# Macaca fascicularis mRNA export factor (RAE1) [Q4R6D2]

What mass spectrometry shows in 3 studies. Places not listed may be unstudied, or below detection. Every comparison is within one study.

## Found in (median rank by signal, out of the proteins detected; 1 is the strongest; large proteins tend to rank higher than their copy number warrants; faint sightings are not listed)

  sperm | #900 of 1500 (1 study)
  cerebral cortex | #2100 of 5300 (1 study)
  spinal cord | #2500 of 5200 (1 study)

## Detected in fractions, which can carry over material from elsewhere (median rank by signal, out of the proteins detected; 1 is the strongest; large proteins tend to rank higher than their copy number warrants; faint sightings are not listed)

  cerebral cortex, synaptosomes | #2100 of 7900 (1 study)